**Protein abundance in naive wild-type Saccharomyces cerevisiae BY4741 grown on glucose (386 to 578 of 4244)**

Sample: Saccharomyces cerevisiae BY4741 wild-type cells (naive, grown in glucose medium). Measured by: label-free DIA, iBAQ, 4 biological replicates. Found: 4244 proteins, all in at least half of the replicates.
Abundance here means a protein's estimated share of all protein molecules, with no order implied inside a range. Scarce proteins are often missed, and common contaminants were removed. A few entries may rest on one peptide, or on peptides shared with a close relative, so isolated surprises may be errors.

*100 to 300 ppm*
Gene	Accession
ADE1	P27616
ADE13	Q05911
ADE17	P38009
ADE6	P38972
AHA1	Q12449
ALD5	P40047
ARA1	P38115
ARO1	P08566
ARO7	P32178
ARP2	P32381
ARP3	P47117
ARX1	Q03862
ATP5	P09457
BRX1	Q08235
CAR1	P00812
CBR1	P38626
CCT3	P39077
CCT5	P40413
CCT6	P39079
CCT7	P42943
CHA1	P25379
CLU1	Q03690
COP1	P53622
CPR5	P35176
CRP1	P38845
DBP5	P20449
DEF1	P35732
DHH1	P39517
DSK2	P48510
DUT1	P33317
EMG1	Q06287
ERB1	Q04660
ERG11	P10614
ERP1	Q05359
FPR2	P32472
FPR4	Q06205
FRD1	P32614
FUM1	P08417
GAR1	P28007
GCS1	P35197
GDI1	P39958
GFA1	P14742
GLC7	P32598
GLK1	P17709
GLR1	P41921
GLT1	Q12680
GPD1	Q00055
GPX2	P38143
GRX1	P25373
GRX2	P17695
HAM1	P47119
HAS1	Q03532
HCH1	P53834
HIS1	P00498
HIS4	P00815
HMO1	Q03973
HPT1	Q04178
HYR1	P40581
IDI1	P15496
IMD4	P50094
KES1	P35844
LEU4	P06208
LPD1	P09624
LSB1	P53281
LSC1	P53598
LSM6	Q06406
LTP1	P40347
LYS9	P38999
MAE1	P36013
MDH1	P17505
MES1	P00958
MIR1	P23641
MIX17	Q03667
MRP8	P35719
MRPS5	P33759
MXR1	P40029
NAP1	P25293
NCL1	P38205
NCP1	P16603
NEW1	Q08972
NIF3	P53081
NOP16	P40007
NUG1	P40010
OST6	Q03723
PDX3	P38075
PHO12	P38693
PHO84	P25297
PNC1	P53184
POL30	P15873
PRE1	P22141
PRE10	P21242
PRE3	P38624
PRE7	P23724
PRE8	P23639
PRO2	P54885
PRS1	P32895
PRS3	P38689
PRT1	P06103
PUB1	P32588
PUP3	P25451
PYC2	P32327
QCR2	P07257
RDI1	Q12434
REE1	P40893
RGI1	P40043
RHO1	P06780
RIB3	Q99258
RKI1	Q12189
RLI1	Q03195
RLP24	Q07915
RNA1	P11745
RNR1	P21524
RPA12	P32529
RPA135	P22138
RPA14	P50106
RPB9	P27999
RPE1	P46969
RPG1	P38249
RPL24A	P04449
RPL4B	P49626
RPN11	P43588
RPN8	Q08723
RPO26	P20435
RPS14B	P39516
RPS9B	P05755
RPT1	P33299
RPT2	P40327
RPT5	P33297
RPT6	Q01939
RRB1	Q04225
RRP5	Q05022
RVB2	Q12464
RVS161	P25343
SAC6	P32599
SAM2	P19358
SAM4	Q08985
SCL1	P21243
SEC17	P32602
SEC23	P15303
SEC27	P41811
SEC31	P38968
SEC4	P07560
SER33	P40510
SFA1	P32771
SFM1	Q12314
SHB17	P36136
SOD2	P00447
SOL3	P38858
SPC42	P36094
SRP1	Q02821
SRV2	P17555
SUP35	P05453
TAH1	P25638
TCP1	P12612
TDH2	P00358
TIF4631	P39935
TIM8	P57744
TMA22	P47089
TOM22	P49334
TOM70	P07213
TPM2	P40414
TPS1	Q00764
TRP2	P00899
UBC1	P21734
UBC13	P52490
UBC7	Q02159
URA5	P13298
URA6	P15700
URA7	P28274
VMA13	P41807
VMA8	P32610
VPH1	P32563
VPS1	P21576
WBP1	P33767
WRS1	Q12109
YAR1	P46683
YBL036C	P38197
YDL124W	Q07551
YER156C	P40093
YGL242C	P53066
YKL033W-A	Q86ZR7
YLR257W	Q06146
YMR178W	Q03219
YMR295C	Q03559
YMR315W	Q04869
YNL247W	P53852
YOP1	Q12402
YPR1	Q12458
YPT1	P01123
YPT7	P32939
YSA1	Q01976
ZPR1	P53303
ZWF1	P11412